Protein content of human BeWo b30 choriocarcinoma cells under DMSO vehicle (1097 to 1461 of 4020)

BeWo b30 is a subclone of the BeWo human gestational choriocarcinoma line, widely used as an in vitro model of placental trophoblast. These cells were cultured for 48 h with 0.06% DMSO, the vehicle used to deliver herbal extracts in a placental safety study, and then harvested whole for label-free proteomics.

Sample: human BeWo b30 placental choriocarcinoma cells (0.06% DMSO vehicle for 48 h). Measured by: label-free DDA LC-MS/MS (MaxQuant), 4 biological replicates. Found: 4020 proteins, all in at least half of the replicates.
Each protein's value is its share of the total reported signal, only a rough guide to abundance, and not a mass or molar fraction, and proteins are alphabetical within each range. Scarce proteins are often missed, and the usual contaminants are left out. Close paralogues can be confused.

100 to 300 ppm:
ABCF1, ATP-binding cassette sub-family F member 1 [Q8NE71]
ACTR2, Actin-related protein 2 [P61160]
ADK, Adenosine kinase [P55263]
ANXA7, Annexin A7 [P20073]
ARFIP1, Arfaptin-1 [P53367]
ATP5ME, ATP synthase F(0) complex subunit e, mitochondrial [P56385]
CEP85, Centrosomal protein of 85 kDa [Q6P2H3]
CHD4, Chromodomain-helicase-DNA-binding protein 4 [Q14839]
CLIC3, Chloride intracellular channel protein 3 [O95833]
CNPY3, Protein canopy homolog 3 [Q9BT09]
COPE, Coatomer subunit epsilon [O14579]
COPS4, COP9 signalosome complex subunit 4 [Q9BT78]
COX6B1, Cytochrome c oxidase subunit 6B1 [P14854]
DFFA, DNA fragmentation factor subunit alpha [O00273]
DLGAP5, Disks large-associated protein 5 [Q15398]
DNM1L, Dynamin-1-like protein [O00429]
DPP3, Dipeptidyl peptidase 3 [Q9NY33]
ESD, S-formylglutathione hydrolase [P10768]
G3BP2, Ras GTPase-activating protein-binding protein 2 [Q9UN86]
GIGYF2, GRB10-interacting GYF protein 2 [Q6Y7W6]
GLUD1, Glutamate dehydrogenase 1, mitochondrial [P00367]
GORASP2, Golgi reassembly-stacking protein 2 [Q9H8Y8]
HINT2, Adenosine 5'-monophosphoramidase HINT2 [Q9BX68]
HYPK, Huntingtin-interacting protein K [Q9NX55]
IPO5, Importin-5 [O00410]
LAMP1, Lysosome-associated membrane glycoprotein 1 [P11279]
LIN7C, Protein lin-7 homolog C [Q9NUP9]
MIX23, Protein MIX23 [Q4VC31]
MRPL54, Large ribosomal subunit protein mL54 [Q6P161]
MTHFD2, Bifunctional methylenetetrahydrofolate dehydrogenase/cyclohydrolase, mitochondrial [P13995]
NT5DC1, 5'-nucleotidase domain-containing protein 1 [Q5TFE4]
OXSR1, Serine/threonine-protein kinase OSR1 [O95747]
PDHA1, Pyruvate dehydrogenase E1 component subunit alpha, somatic form, mitochondrial [P08559]
PFDN4, Prefoldin subunit 4 [Q9NQP4]
PGAM5, Serine/threonine-protein phosphatase PGAM5, mitochondrial [Q96HS1]
RBM12, RNA-binding protein 12 [Q9NTZ6]
RBM14, RNA-binding protein 14 [Q96PK6]
SFXN1, Sideroflexin-1 [Q9H9B4]
SNRPA, U1 small nuclear ribonucleoprotein A [P09012]
THOP1, Thimet oligopeptidase [P52888]
TMED4, Transmembrane emp24 domain-containing protein 4 [Q7Z7H5]
UBA2, SUMO-activating enzyme subunit 2 [Q9UBT2]
UBE2G1, Ubiquitin-conjugating enzyme E2 G1 [P62253]
UBE2K, Ubiquitin-conjugating enzyme E2 K [P61086]
UBQLN4, Ubiquilin-4 [Q9NRR5]
XAGE2, X antigen family member 2 [Q96GT9]
YLPM1, YLP motif-containing protein 1 [P49750]

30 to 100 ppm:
AAMP, Angio-associated migratory cell protein [Q13685]
AATF, Protein AATF [Q9NY61]
ABCE1, ATP-binding cassette sub-family E member 1 [P61221]
ACAT1, Acetyl-CoA acetyltransferase, mitochondrial [P24752]
ACY1, Aminoacylase-1 [Q03154]
ADSL, Adenylosuccinate lyase [P30566]
AGPS, Alkyldihydroxyacetonephosphate synthase, peroxisomal [O00116]
AHCTF1, Protein ELYS [Q8WYP5]
AIFM1, Apoptosis-inducing factor 1, mitochondrial [O95831]
AIMP2, Aminoacyl tRNA synthase complex-interacting multifunctional protein 2 [Q13155]
AKR7A2, Aflatoxin B1 aldehyde reductase member 2 [O43488]
ALDH18A1, Delta-1-pyrroline-5-carboxylate synthase [P54886]
ALDH9A1, 4-trimethylaminobutyraldehyde dehydrogenase [P49189]
APMAP, Adipocyte plasma membrane-associated protein [Q9HDC9]
ARFGAP2, ADP-ribosylation factor GTPase-activating protein 2 [Q8N6H7]
ARGLU1, Arginine and glutamate-rich protein 1 [Q9NWB6]
ARHGAP1, Rho GTPase-activating protein 1 [Q07960]
ARHGAP29, Rho GTPase-activating protein 29 [Q52LW3]
ARL3, ADP-ribosylation factor-like protein 3 [P36405]
ARPP19, cAMP-regulated phosphoprotein 19 [P56211]
ATG3, Ubiquitin-like-conjugating enzyme ATG3 [Q9NT62]
ATP5MK, ATP synthase F(0) complex subunit k, mitochondrial [Q96IX5]
ATP5PB, ATP synthase peripheral stalk subunit b, mitochondrial [P24539]
ATP5PO, ATP synthase peripheral stalk subunit OSCP, mitochondrial [P48047]
ATP6V1E1, V-type proton ATPase subunit E 1 [P36543]
ATP6V1G1, V-type proton ATPase subunit G 1 [O75348]
BABAM1, BRISC and BRCA1-A complex member 1 [Q9NWV8]
BCAT1, Branched-chain-amino-acid aminotransferase, cytosolic [P54687]
BCL2L13, Bcl-2-like protein 13 [Q9BXK5]
BOD1L1, Biorientation of chromosomes in cell division protein 1-like 1 [Q8NFC6]
BRD4, Bromodomain-containing protein 4 [O60885]
BZW1, eIF5-mimic protein 2 [Q7L1Q6]
C5orf22, UPF0489 protein C5orf22 [Q49AR2]
CAPNS1, Calpain small subunit 1 [P04632]
CCAR1, Cell division cycle and apoptosis regulator protein 1 [Q8IX12]
CCAR2, Cell cycle and apoptosis regulator protein 2 [Q8N163]
CCDC12, Coiled-coil domain-containing protein 12 [Q8WUD4]
CCM2L, Cerebral cavernous malformations 2 protein-like [Q9NUG4]
CDC42EP4, Cdc42 effector protein 4 [Q9H3Q1]
CDK5RAP3, CDK5 regulatory subunit-associated protein 3 [Q96JB5]
CDKN2AIPNL, CDKN2AIP N-terminal-like protein [Q96HQ2]
CEBPA, CCAAT/enhancer-binding protein alpha [P49715]
CHORDC1, Cysteine and histidine-rich domain-containing protein 1 [Q9UHD1]
CIP2A, Protein CIP2A [Q8TCG1]
CISD2, CDGSH iron-sulfur domain-containing protein 2 [Q8N5K1]
CKAP5, Cytoskeleton-associated protein 5 [Q14008]
COA7, Cytochrome c oxidase assembly factor 7 [Q96BR5]
COLGALT1, Procollagen galactosyltransferase 1 [Q8NBJ5]
COPB2, Coatomer subunit beta' [P35606]
COPG1, Coatomer subunit gamma-1 [Q9Y678]
COPS2, COP9 signalosome complex subunit 2 [P61201]
COPS8, COP9 signalosome complex subunit 8 [Q99627]
COX6C, Cytochrome c oxidase subunit 6C [P09669]
COX7A2, Cytochrome c oxidase subunit 7A2, mitochondrial [P14406]
COX7C, Cytochrome c oxidase subunit 7C, mitochondrial [P15954]
CPOX, Oxygen-dependent coproporphyrinogen-III oxidase, mitochondrial [P36551]
CPVL, Probable serine carboxypeptidase CPVL [Q9H3G5]
CREB1, Cyclic AMP-responsive element-binding protein 1 [P16220]
CROCC, Rootletin [Q5TZA2]
CTSB, Cathepsin B [P07858]
CTSV, Cathepsin L2 [O60911]
CTSZ, Cathepsin Z [Q9UBR2]
CYC1, Cytochrome c1, heme protein, mitochondrial [P08574]
DAB2, Disabled homolog 2 [P98082]
DCTPP1, dCTP pyrophosphatase 1 [Q9H773]
DDAH2, Putative hydrolase DDAH2 [O95865]
DDX19A, ATP-dependent RNA helicase DDX19A [Q9NUU7]
DDX6, Probable ATP-dependent RNA helicase DDX6 [P26196]
DENR, Density-regulated protein [O43583]
DHFR, Dihydrofolate reductase [P00374]
DHX15, ATP-dependent RNA helicase DHX15 [O43143]
DIDO1, Death-inducer obliterator 1 [Q9BTC0]
DLAT, Dihydrolipoyllysine-residue acetyltransferase component of pyruvate dehydrogenase complex, mitochondrial [P10515]
DLG1, Disks large homolog 1 [Q12959]
DNM2, Dynamin-2 [P50570]
DPY30, Protein dpy-30 homolog [Q9C005]
DYNC1LI1, Cytoplasmic dynein 1 light intermediate chain 1 [Q9Y6G9]
DYNLL1, Dynein light chain 1, cytoplasmic [P63167]
EIF2S3, Eukaryotic translation initiation factor 2 subunit 3 [P41091]
EIF3K, Eukaryotic translation initiation factor 3 subunit K [Q9UBQ5]
EIF4A3, Eukaryotic initiation factor 4A-III [P38919]
EML4, Echinoderm microtubule-associated protein-like 4 [Q9HC35]
ENG, Endoglin [P17813]
ENPEP, Glutamyl aminopeptidase [Q07075]
EPB41L2, Band 4.1-like protein 2 [O43491]
EPB41L3, Band 4.1-like protein 3 [Q9Y2J2]
EPS8L2, Epidermal growth factor receptor kinase substrate 8-like protein 2 [Q9H6S3]
ERC1, ELKS/Rab6-interacting/CAST family member 1 [Q8IUD2]
ERO1A, ERO1-like protein alpha [Q96HE7]
ETF1, Eukaryotic peptide chain release factor subunit 1 [P62495]
FBL, rRNA 2'-O-methyltransferase fibrillarin [P22087]
FBN2, Fibrillin-2 [P35556]
FDX1, Adrenodoxin, mitochondrial [P10109]
FKBP10, Peptidyl-prolyl cis-trans isomerase FKBP10 [Q96AY3]
FKBP9, Peptidyl-prolyl cis-trans isomerase FKBP9 [O95302]
FTSJ3, pre-rRNA 2'-O-ribose RNA methyltransferase FTSJ3 [Q8IY81]
GCC2, GRIP and coiled-coil domain-containing protein 2 [Q8IWJ2]
GID8, Glucose-induced degradation protein 8 homolog [Q9NWU2]
GNAI3, Guanine nucleotide-binding protein G(i) subunit alpha-3 [P08754]
GNB1, Guanine nucleotide-binding protein G(I)/G(S)/G(T) subunit beta-1 [P62873]
GNG5, Guanine nucleotide-binding protein G(I)/G(S)/G(O) subunit gamma-5 [P63218]
GPKOW, G-patch domain and KOW motifs-containing protein [Q92917]
GRHL1, Grainyhead-like protein 1 homolog [Q9NZI5]
GRIPAP1, GRIP1-associated protein 1 [Q4V328]
GSKIP, GSK3B-interacting protein [Q9P0R6]
GSPT2, Eukaryotic peptide chain release factor GTP-binding subunit ERF3B [Q8IYD1]
GTF2F1, General transcription factor IIF subunit 1 [P35269]
GTF2I, General transcription factor II-I [P78347]
H2AC21, Histone H2A type 2-B [Q8IUE6]
HADHB, Trifunctional enzyme subunit beta, mitochondrial [P55084]
HDDC2, 5'-deoxynucleotidase HDDC2 [Q7Z4H3]
HGS, Hepatocyte growth factor-regulated tyrosine kinase substrate [O14964]
HIBADH, 3-hydroxyisobutyrate dehydrogenase, mitochondrial [P31937]
HIBCH, 3-hydroxyisobutyryl-CoA hydrolase, mitochondrial [Q6NVY1]
HK2, Hexokinase-2 [P52789]
HNRNPH2, Heterogeneous nuclear ribonucleoprotein H2 [P55795]
HTATSF1, 17S U2 SnRNP complex component HTATSF1 [O43719]
IDH3A, Isocitrate dehydrogenase [NAD] subunit alpha, mitochondrial [P50213]
IGF2R, Cation-independent mannose-6-phosphate receptor [P11717]
IKBIP, Inhibitor of nuclear factor kappa-B kinase-interacting protein [Q70UQ0]
ILK, Scaffold protein ILK [Q13418]
IPO7, Importin-7 [O95373]
ISCA2, Iron-sulfur cluster assembly 2 homolog, mitochondrial [Q86U28]
ISY1, Pre-mRNA-splicing factor ISY1 homolog [Q9ULR0]
ITGB5, Integrin beta-5 [P18084]
ITSN1, Intersectin-1 [Q15811]
KIF4A, Chromosome-associated kinesin KIF4A [O95239]
KPNA3, Importin subunit alpha-4 [O00505]
LAMB2, Laminin subunit beta-2 [P55268]
LAMTOR1, Ragulator complex protein LAMTOR1 [Q6IAA8]
LAMTOR3, Ragulator complex protein LAMTOR3 [Q9UHA4]
LARP4, La-related protein 4 [Q71RC2]
LEO1, RNA polymerase-associated protein LEO1 [Q8WVC0]
LGALS1, Galectin-1 [P09382]
LRP1, Prolow-density lipoprotein receptor-related protein 1 [Q07954]
LRRC1, Leucine-rich repeat-containing protein 1 [Q9BTT6]
LTV1, Protein LTV1 homolog [Q96GA3]
LYPLA2, Acyl-protein thioesterase 2 [O95372]
LYRM7, Complex III assembly factor LYRM7 [Q5U5X0]
MBD3, Methyl-CpG-binding domain protein 3 [O95983]
METAP2, Methionine aminopeptidase 2 [P50579]
MNAT1, CDK-activating kinase assembly factor MAT1 [P51948]
MOB1A, MOB kinase activator 1A [Q9H8S9]
MORF4L2, Mortality factor 4-like protein 2 [Q15014]
MRPL17, Large ribosomal subunit protein bL17m [Q9NRX2]
MRPL41, Large ribosomal subunit protein mL41 [Q8IXM3]
MRPL49, Large ribosomal subunit protein mL49 [Q13405]
MRPL50, Large ribosomal subunit protein mL50 [Q8N5N7]
MRPL58, Large ribosomal subunit protein mL62 [Q14197]
MRPS16, Small ribosomal subunit protein bS16m [Q9Y3D3]
MRPS22, Small ribosomal subunit protein mS22 [P82650]
MRPS23, Small ribosomal subunit protein mS23 [Q9Y3D9]
MRPS26, Small ribosomal subunit protein mS26 [Q9BYN8]
MRPS31, Small ribosomal subunit protein mS31 [Q92665]
MRPS6, Small ribosomal subunit protein bS6m [P82932]
MSX2, Homeobox protein MSX-2 [P35548]
MTREX, Exosome RNA helicase MTR4 [P42285]
MYL6B, Myosin light chain 6B [P14649]
NAE1, NEDD8-activating enzyme E1 regulatory subunit [Q13564]
NAPA, Alpha-soluble NSF attachment protein [P54920]
NCK2, Cytoplasmic protein NCK2 [O43639]
NCSTN, Nicastrin [Q92542]
NDC80, Kinetochore protein NDC80 homolog [O14777]
NDUFA2, NADH dehydrogenase [ubiquinone] 1 alpha subcomplex subunit 2 [O43678]
NDUFS3, NADH dehydrogenase [ubiquinone] iron-sulfur protein 3, mitochondrial [O75489]
NDUFS4, NADH dehydrogenase [ubiquinone] iron-sulfur protein 4, mitochondrial [O43181]
NELFA, Negative elongation factor A [Q9H3P2]
NELFE, Negative elongation factor E [P18615]
NFYA, Nuclear transcription factor Y subunit alpha [P23511]
NHP2, H/ACA ribonucleoprotein complex subunit 2 [Q9NX24]
NIT2, Omega-amidase NIT2 [Q9NQR4]
NPC2, NPC intracellular cholesterol transporter 2 [P61916]
NRDC, Nardilysin [O43847]
NUBP1, Cytosolic Fe-S cluster assembly factor NUBP1 [P53384]
NUDCD2, NudC domain-containing protein 2 [Q8WVJ2]
NUDT9, ADP-ribose pyrophosphatase, mitochondrial [Q9BW91]
NUP155, Nuclear pore complex protein Nup155 [O75694]
NUP43, Nucleoporin Nup43 [Q8NFH3]
NUP93, Nuclear pore complex protein Nup93 [Q8N1F7]
NUSAP1, Nucleolar and spindle-associated protein 1 [Q9BXS6]
P4HA2, Prolyl 4-hydroxylase subunit alpha-2 [O15460]
PAK1, Serine/threonine-protein kinase PAK 1 [Q13153]
PAPOLA, Poly(A) polymerase alpha [P51003]
PARVA, Alpha-parvin [Q9NVD7]
PBDC1, Protein PBDC1 [Q9BVG4]
PDLIM5, PDZ and LIM domain protein 5 [Q96HC4]
PDLIM7, PDZ and LIM domain protein 7 [Q9NR12]
PDXDC1, Pyridoxal-dependent decarboxylase domain-containing protein 1 [Q6P996]
PKP3, Plakophilin-3 [Q9Y446]
PLEC, Plectin [Q15149]
PNPT1, Polyribonucleotide nucleotidyltransferase 1, mitochondrial [Q8TCS8]
POGLUT3, Protein O-glucosyltransferase 3 [Q7Z4H8]
POLR1C, DNA-directed RNA polymerases I and III subunit RPAC1 [O15160]
POLR1G, DNA-directed RNA polymerase I subunit RPA34 [O15446]
PON2, Serum paraoxonase/arylesterase 2 [Q15165]
PPA2, Inorganic pyrophosphatase 2, mitochondrial [Q9H2U2]
PPID, Peptidyl-prolyl cis-trans isomerase D [Q08752]
PPIE, Peptidyl-prolyl cis-trans isomerase E [Q9UNP9]
PPIG, Peptidyl-prolyl cis-trans isomerase G [Q13427]
PPIL4, Peptidyl-prolyl cis-trans isomerase-like 4 [Q8WUA2]
PPP1R13L, RelA-associated inhibitor [Q8WUF5]
PPP1R7, Protein phosphatase 1 regulatory subunit 7 [Q15435]
PPP1R9A, Neurabin-1 [Q9ULJ8]
PPP2CA, Serine/threonine-protein phosphatase 2A catalytic subunit alpha isoform [P67775]
PPP2R2A, Serine/threonine-protein phosphatase 2A 55 kDa regulatory subunit B alpha isoform [P63151]
PPP6R3, Serine/threonine-protein phosphatase 6 regulatory subunit 3 [Q5H9R7]
PREP, Prolyl endopeptidase [P48147]
PRKRA, Interferon-inducible double-stranded RNA-dependent protein kinase activator A [O75569]
PRMT1, Protein arginine N-methyltransferase 1 [Q99873]
PRMT5, Protein arginine N-methyltransferase 5 [O14744]
PRPF4, U4/U6 small nuclear ribonucleoprotein Prp4 [O43172]
PRRC1, Protein PRRC1 [Q96M27]
PRRC2B, Protein PRRC2B [Q5JSZ5]
PRSS8, Prostasin [Q16651]
PSMA4, Proteasome subunit alpha type-4 [P25789]
PSMB2, Proteasome subunit beta type-2 [P49721]
PSME3IP1, PSME3-interacting protein [Q9GZU8]
PTGES2, Prostaglandin E synthase 2 [Q9H7Z7]
PTK7, Inactive tyrosine-protein kinase 7 [Q13308]
PUS7, Pseudouridylate synthase 7 homolog [Q96PZ0]
Q6ZSR9, Uncharacterized protein FLJ45252
QPRT, Nicotinate-nucleotide pyrophosphorylase [carboxylating] [Q15274]
RAB31, Ras-related protein Rab-31 [Q13636]
RAB6A, Ras-related protein Rab-6A [P20340]
RABEP1, Rab GTPase-binding effector protein 1 [Q15276]
RAP1B, Ras-related protein Rap-1b [P61224]
RBBP6, E3 ubiquitin-protein ligase RBBP6 [Q7Z6E9]
RCC2, Protein RCC2 [Q9P258]
RCOR1, REST corepressor 1 [Q9UKL0]
REXO2, Oligoribonuclease, mitochondrial [Q9Y3B8]
RFC4, Replication factor C subunit 4 [P35249]
RNF181, E3 ubiquitin-protein ligase RNF181 [Q9P0P0]
RPA2, Replication protein A 32 kDa subunit [P15927]
RPA3, Replication protein A 14 kDa subunit [P35244]
RPL19, Large ribosomal subunit protein eL19 [P84098]
RPL21, Large ribosomal subunit protein eL21 [P46778]
RPL28, Large ribosomal subunit protein eL28 [P46779]
RPL30, Large ribosomal subunit protein eL30 [P62888]
RPL38, Large ribosomal subunit protein eL38 [P63173]
RPS23, Small ribosomal subunit protein uS12 [P62266]
RPS24, Small ribosomal subunit protein eS24 [P62847]
RPS29, Small ribosomal subunit protein uS14 [P62273]
RSRC2, Arginine/serine-rich coiled-coil protein 2 [Q7L4I2]
RSU1, Ras suppressor protein 1 [Q15404]
RTN4, Reticulon-4 [Q9NQC3]
RWDD1, RWD domain-containing protein 1 [Q9H446]
SAP30BP, SAP30-binding protein [Q9UHR5]
SAR1B, Small COPII coat GTPase SAR1B [Q9Y6B6]
SCOC, Short coiled-coil protein [Q9UIL1]
SDF4, 45 kDa calcium-binding protein [Q9BRK5]
SEC22B, Vesicle-trafficking protein SEC22b [O75396]
SEC31A, Protein transport protein Sec31A [O94979]
SH3BGRL, Adapter SH3BGRL [O75368]
SLC7A5, Large neutral amino acids transporter small subunit 1 [Q01650]
SMARCE1, SWI/SNF-related matrix-associated actin-dependent regulator of chromatin subfamily E member 1 [Q969G3]
SMC2, Structural maintenance of chromosomes protein 2 [O95347]
SMC4, Structural maintenance of chromosomes protein 4 [Q9NTJ3]
SMNDC1, Survival of motor neuron-related-splicing factor 30 [O75940]
SMS, Spermine synthase [P52788]
SMTN, Smoothelin [P53814]
SNAP29, Synaptosomal-associated protein 29 [O95721]
SNRPD3, Small nuclear ribonucleoprotein Sm D3 [P62318]
SNRPE, Small nuclear ribonucleoprotein E [P62304]
SNX3, Sorting nexin-3 [O60493]
SORT1, Sortilin [Q99523]
SPECC1, Cytospin-B [Q5M775]
SRM, Spermidine synthase [P19623]
SRP68, Signal recognition particle subunit SRP68 [Q9UHB9]
STRN, Striatin [O43815]
STX12, Syntaxin-12 [Q86Y82]
STX4, Syntaxin-4 [Q12846]
SUCLG1, Succinate--CoA ligase [ADP/GDP-forming] subunit alpha, mitochondrial [P53597]
SYNE2, Nesprin-2 [Q8WXH0]
SYNJ2BP, Synaptojanin-2-binding protein [P57105]
TACC3, Transforming acidic coiled-coil-containing protein 3 [Q9Y6A5]
TENT5C, Terminal nucleotidyltransferase 5C [Q5VWP2]
THUMPD1, THUMP domain-containing protein 1 [Q9NXG2]
TIGAR, Fructose-2,6-bisphosphatase TIGAR [Q9NQ88]
TIMM10, Mitochondrial import inner membrane translocase subunit Tim10 [P62072]
TIMM13, Mitochondrial import inner membrane translocase subunit Tim13 [Q9Y5L4]
TIMM44, Mitochondrial import inner membrane translocase subunit TIM44 [O43615]
TMF1, TATA element modulatory factor [P82094]
TOM1, Target of Myb1 membrane trafficking protein [O60784]
TOR1AIP2, Torsin-1A-interacting protein 2 [Q8NFQ8]
TP53BP1, TP53-binding protein 1 [Q12888]
TPP2, Tripeptidyl-peptidase 2 [P29144]
TRA2A, Transformer-2 protein homolog alpha [Q13595]
TRAPPC3, Trafficking protein particle complex subunit 3 [O43617]
TRIM33, E3 ubiquitin-protein ligase TRIM33 [Q9UPN9]
TRIR, Telomerase RNA component interacting RNase [Q9BQ61]
TRMT10C, tRNA methyltransferase 10 homolog C [Q7L0Y3]
TUBG1, Tubulin gamma-1 chain [P23258]
UBA3, NEDD8-activating enzyme E1 catalytic subunit [Q8TBC4]
UBE2D3, Ubiquitin-conjugating enzyme E2 D3 [P61077]
UBE2S, Ubiquitin-conjugating enzyme E2 S [Q16763]
UBFD1, Ubiquitin domain-containing protein UBFD1 [O14562]
UBL4A, Ubiquitin-like protein 4A [P11441]
UBQLN2, Ubiquilin-2 [Q9UHD9]
UBXN7, UBX domain-containing protein 7 [O94888]
UCHL5, Ubiquitin carboxyl-terminal hydrolase isozyme L5 [Q9Y5K5]
UQCRFS1, Cytochrome b-c1 complex subunit Rieske, mitochondrial [P47985]
UQCRH, Cytochrome b-c1 complex subunit 6, mitochondrial [P07919]
URI1, Unconventional prefoldin RPB5 interactor 1 [O94763]
UROD, Uroporphyrinogen decarboxylase [P06132]
USO1, General vesicular transport factor p115 [O60763]
USP10, Ubiquitin carboxyl-terminal hydrolase 10 [Q14694]
USP15, Ubiquitin carboxyl-terminal hydrolase 15 [Q9Y4E8]
VASP, Vasodilator-stimulated phosphoprotein [P50552]
VPS26A, Vacuolar protein sorting-associated protein 26A [O75436]
VPS29, Vacuolar protein sorting-associated protein 29 [Q9UBQ0]
VTA1, Vacuolar protein sorting-associated protein VTA1 homolog [Q9NP79]
WASF2, Actin-binding protein WASF2 [Q9Y6W5]
XPNPEP1, Xaa-Pro aminopeptidase 1 [Q9NQW7]
YY1, Transcriptional repressor protein YY1 [P25490]
ZC3HAV1, Zinc finger CCCH-type antiviral protein 1 [Q7Z2W4]
ZFR, Zinc finger RNA-binding protein [Q96KR1]
ZNF638, Zinc finger protein 638 [Q14966]
ZRANB2, Zinc finger Ran-binding domain-containing protein 2 [O95218]